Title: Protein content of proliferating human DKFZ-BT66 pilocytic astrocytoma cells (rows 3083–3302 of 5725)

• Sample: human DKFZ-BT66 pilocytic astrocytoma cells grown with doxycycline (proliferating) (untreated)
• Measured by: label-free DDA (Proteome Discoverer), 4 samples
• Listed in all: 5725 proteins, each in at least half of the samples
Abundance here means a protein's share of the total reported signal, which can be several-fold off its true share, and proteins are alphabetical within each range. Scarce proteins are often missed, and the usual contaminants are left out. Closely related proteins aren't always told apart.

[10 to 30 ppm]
gene	protein
ABCF3	ATP-binding cassette sub-family F member 3
ABI2	Abl interactor 2
ACAD8	Isobutyryl-CoA dehydrogenase, mitochondrial
ACYP1	Acylphosphatase-1
ADCY6	Adenylate cyclase type 6
ADI1	Acireductone dioxygenase
AFG2A	ATPase family gene 2 protein homolog A
AFG2B	ATPase family gene 2 protein homolog B
AGA	N(4)-(beta-N-acetylglucosaminyl)-L-asparaginase
AGPAT5	1-acyl-sn-glycerol-3-phosphate acyltransferase epsilon
AKAP17A	A-kinase anchor protein 17A
APLP2	Amyloid beta precursor like protein 2
ARFGAP2	ADP-ribosylation factor GTPase-activating protein 2
ARHGDIB	Rho GDP-dissociation inhibitor 2
ARIH1	E3 ubiquitin-protein ligase ARIH1
ARL6IP4	ADP-ribosylation factor-like protein 6-interacting protein 4
ASMTL	Probable bifunctional dTTP/UTP pyrophosphatase/methyltransferase protein
ASPM	Abnormal spindle-like microcephaly-associated protein
ATAD3B	ATPase family AAA domain-containing protein 3B
ATP13A3	Polyamine-transporting ATPase 13A3
B4GAT1	Beta-1,4-glucuronyltransferase 1
BCKDHB	2-oxoisovalerate dehydrogenase subunit beta, mitochondrial
BRD3	Bromodomain-containing protein 3
BROX	BRO1 domain-containing protein BROX
C11orf54	Ester hydrolase C11orf54
C9orf78	Splicing factor C9orf78
CAPN5	Calpain-5
CBL	E3 ubiquitin-protein ligase CBL
CD99	CD99 antigen
CEBPZ	CCAAT/enhancer-binding protein zeta
CMBL	Carboxymethylenebutenolidase homolog
CNOT2	CCR4-NOT transcription complex subunit 2
COL4A2	Collagen alpha-2(IV) chain
COMMD5	COMM domain-containing protein 5
CPPED1	Serine/threonine-protein phosphatase CPPED1
CROT	Peroxisomal carnitine O-octanoyltransferase
CTNNAL1	Alpha-catulin
CTSS	Cathepsin S
CWC15	Spliceosome-associated protein CWC15 homolog
DAXX	Death domain-associated protein 6
DCK	Deoxycytidine kinase
DDI2	Protein DDI1 homolog 2
DDX52	Probable ATP-dependent RNA helicase DDX52
DENR	Density-regulated protein
DHPS	Deoxyhypusine synthase
DHRS4	Dehydrogenase/reductase SDR family member 4
DHTKD1	2-oxoadipate dehydrogenase complex component E1
DLGAP5	Disks large-associated protein 5
DNAJB6	DnaJ homolog subfamily B member 6
DNMT1	DNA (cytosine-5)-methyltransferase 1
DUSP3	Dual specificity protein phosphatase 3
EIF2AK4	eIF-2-alpha kinase GCN2
ELMOD2	ELMO domain-containing protein 2
ELP3	Elongator complex protein 3
ENO3	Beta-enolase
EPN1	Epsin-1
EPS8	Epidermal growth factor receptor kinase substrate 8
ERI3	ERI1 exoribonuclease 3
ESF1	ESF1 homolog
FMNL1	Formin-like protein 1
FRG1	Protein FRG1
FRMD4A	FERM domain-containing protein 4A
GABPA	GA-binding protein alpha chain
GCSH	Glycine cleavage system H protein, mitochondrial
GGA2	ADP-ribosylation factor-binding protein GGA2
GLDC	Glycine dehydrogenase (decarboxylating), mitochondrial
GNL2	Nucleolar GTP-binding protein 2
GNPNAT1	Glucosamine 6-phosphate N-acetyltransferase
GOLM2	Protein GOLM2
GPAA1	GPI-anchor transamidase component GPAA1
GSK3B	Glycogen synthase kinase-3 beta
GSTZ1	Maleylacetoacetate isomerase
GTF2E1	General transcription factor IIE subunit 1
GTF3C5	General transcription factor 3C polypeptide 5
GYS1	Glycogen [starch] synthase, muscle
H1-3	Histone H1.3
HAGH	Hydroxyacylglutathione hydrolase, mitochondrial
HDAC6	Protein deacetylase HDAC6
HDHD5	Haloacid dehalogenase-like hydrolase domain-containing 5
HECTD1	E3 ubiquitin-protein ligase HECTD1
HMOX1	Heme oxygenase 1
HSD17B8	(3R)-3-hydroxyacyl-CoA dehydrogenase
IFIH1	Interferon-induced helicase C domain-containing protein 1
IGFBP7	Insulin-like growth factor-binding protein 7
ISY1	Pre-mRNA-splicing factor ISY1 homolog
JARID2	Protein Jumonji
JUN	Transcription factor Jun
KAT7	Histone acetyltransferase KAT7
KHDRBS3	KH domain-containing, RNA-binding, signal transduction-associated protein 3
KIF11	Kinesin-like protein KIF11
KIF20A	Kinesin-like protein KIF20A
KLC2	Kinesin light chain 2
LAMTOR3	Ragulator complex protein LAMTOR3
LDLR	Low-density lipoprotein receptor
LEO1	RNA polymerase-associated protein LEO1
LGMN	Legumain
LMF2	Lipase maturation factor 2
LNPK	Endoplasmic reticulum junction formation protein lunapark
LRP10	Low-density lipoprotein receptor-related protein 10
LRRC8A	Volume-regulated anion channel subunit LRRC8A
MAIP1	m-AAA protease-interacting protein 1, mitochondrial
MAN1A1	Mannosyl-oligosaccharide 1,2-alpha-mannosidase IA
MAN1B1	Endoplasmic reticulum mannosyl-oligosaccharide 1,2-alpha-mannosidase
MAPK14	Mitogen-activated protein kinase 14
MAPRE2	Microtubule-associated protein RP/EB family member 2
MCM3AP	Germinal-center associated nuclear protein
MCRIP1	Mapk-regulated corepressor-interacting protein 1
MEAK7	MTOR-associated protein MEAK7
MED15	Mediator of RNA polymerase II transcription subunit 15
MEN1	Menin
MFSD10	Major facilitator superfamily domain-containing protein 10
MMP3	Stromelysin-1
MOB1B	MOB kinase activator 1B
MPG	DNA-3-methyladenine glycosylase
MRPL10	Large ribosomal subunit protein uL10m
MRPL17	Large ribosomal subunit protein bL17m
MRPL2	Large ribosomal subunit protein uL2m
MRPL22	Large ribosomal subunit protein uL22m
MRPL50	Large ribosomal subunit protein mL50
MRPS11	Small ribosomal subunit protein uS11m
MRPS25	Small ribosomal subunit protein mS25
MRPS35	Small ribosomal subunit protein mS35
MRPS5	Small ribosomal subunit protein uS5m
MSRA	Mitochondrial peptide methionine sulfoxide reductase
MTOR	Serine/threonine-protein kinase mTOR
MTRES1	Mitochondrial transcription rescue factor 1
MYCBP2	E3 ubiquitin-protein ligase MYCBP2
NAA35	N-alpha-acetyltransferase 35, NatC auxiliary subunit
NAGLU	Alpha-N-acetylglucosaminidase
NAV1	Neuron navigator 1
NCAPG	Condensin complex subunit 3
NDUFC2	NADH dehydrogenase [ubiquinone] 1 subunit C2
NEDD4	E3 ubiquitin-protein ligase NEDD4
NKTR	NK-tumor recognition protein
NOC2L	Nucleolar complex protein 2 homolog
NPEPL1	Probable aminopeptidase NPEPL1
OASL	2'-5'-oligoadenylate synthase-like protein
OPLAH	5-oxoprolinase
OTUD4	OTU domain-containing protein 4
PAM16	Mitochondrial import inner membrane translocase subunit TIM16
PANK4	4'-phosphopantetheine phosphatase
PARP12	Protein mono-ADP-ribosyltransferase PARP12
PCCA	Propionyl-CoA carboxylase alpha chain, mitochondrial
PCOLCE	Procollagen C-endopeptidase enhancer 1
PDCL3	Phosducin-like protein 3
PDZRN3	E3 ubiquitin-protein ligase PDZRN3
PEX11B	Peroxisomal membrane protein 11B
PHACTR4	Phosphatase and actin regulator 4
PID1	PTB-containing, cubilin and LRP1-interacting protein
PIN4	Peptidyl-prolyl cis-trans isomerase NIMA-interacting 4
PLCG1	1-phosphatidylinositol 4,5-bisphosphate phosphodiesterase gamma-1
PLD1	Phospholipase D1
PLEKHO2	Pleckstrin homology domain-containing family O member 2
POGZ	Pogo transposable element with ZNF domain
POLE3	DNA polymerase epsilon subunit 3
POLR2C	DNA-directed RNA polymerase II subunit RPB3
PPOX	Protoporphyrinogen oxidase
PPP4R1	Serine/threonine-protein phosphatase 4 regulatory subunit 1
PROCR	Endothelial protein C receptor
PRRX1	Paired mesoderm homeobox protein 1
PSPH	Phosphoserine phosphatase
PYM1	Partner of Y14 and mago
QNG1	Queuosine 5'-phosphate N-glycosylase/hydrolase
RAB34	Ras-related protein Rab-34
RAC2	Ras-related C3 botulinum toxin substrate 2
RAP1A	Ras-related protein Rap-1A
RBBP5	Retinoblastoma-binding protein 5
RIOK1	Serine/threonine-protein kinase RIO1
RP2	Protein XRP2
RRS1	Ribosome biogenesis regulatory protein homolog
SASH1	SAM and SH3 domain-containing protein 1
SCFD2	Sec1 family domain-containing protein 2
SIGMAR1	Sigma non-opioid intracellular receptor 1
SLAIN2	SLAIN motif-containing protein 2
SLC35E1	Solute carrier family 35 member E1
SLC7A5	Large neutral amino acids transporter small subunit 1
SMNDC1	Survival of motor neuron-related-splicing factor 30
SNAPIN	SNARE-associated protein Snapin
SOAT1	Sterol O-acyltransferase 1
SORBS3	Vinexin
SPART	Spartin
SPOCK1	Testican-1
SRP19	Signal recognition particle 19 kDa protein
STEAP2	Metalloreductase STEAP2
STK3	Serine/threonine-protein kinase 3
STX16	Syntaxin-16
SYVN1	E3 ubiquitin-protein ligase synoviolin
TATDN1	Deoxyribonuclease TATDN1
TBK1	Serine/threonine-protein kinase TBK1
TFB1M	Dimethyladenosine transferase 1, mitochondrial
THUMPD1	THUMP domain-containing protein 1
TIGAR	Fructose-2,6-bisphosphatase TIGAR
TMEM256	Transmembrane protein 256
TMEM30A	Cell cycle control protein 50A
TMEM51	Transmembrane protein 51
TMX2	Thioredoxin-related transmembrane protein 2
TNFAIP2	Tumor necrosis factor alpha-induced protein 2
TNFAIP8	Tumor necrosis factor alpha-induced protein 8
TRIM2	Tripartite motif-containing protein 2
TRMT2A	tRNA (uracil-5-)-methyltransferase homolog A
TRMT6	tRNA (adenine(58)-N(1))-methyltransferase non-catalytic subunit TRM6
TTC19	Tetratricopeptide repeat protein 19, mitochondrial
TUBGCP2	Gamma-tubulin complex component 2
UACA	Uveal autoantigen with coiled-coil domains and ankyrin repeats
UBE3C	Ubiquitin-protein ligase E3C
UBR1	E3 ubiquitin-protein ligase UBR1
UNC119B	Protein unc-119 homolog B
UTP4	U3 small nucleolar RNA-associated protein 4 homolog
VAMP5	Vesicle-associated membrane protein 5
VASN	Vasorin
VAT1L	Synaptic vesicle membrane protein VAT-1 homolog-like
VIRMA	Protein virilizer homolog
VPS33A	Vacuolar protein sorting-associated protein 33A
WASF2	Actin-binding protein WASF2
WBP2	WW domain-binding protein 2
WDFY1	WD repeat and FYVE domain-containing protein 1
WDR3	WD repeat-containing protein 3
YARS2	Tyrosine--tRNA ligase, mitochondrial
YIPF4	Protein YIPF4
YKT6	Synaptobrevin homolog YKT6